# PC O-16:0_22:2

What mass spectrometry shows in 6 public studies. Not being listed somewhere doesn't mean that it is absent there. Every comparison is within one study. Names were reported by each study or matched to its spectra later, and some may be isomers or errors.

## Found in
• MIA PaCa-2 cells (Homo sapiens) | 2 studies
• PANC-1 cells (Homo sapiens) | 2 studies
• HEK293 cells (Homo sapiens) | 1 study
• K562 cells (Homo sapiens) | 1 study
• blood plasma (Homo sapiens) | 1 study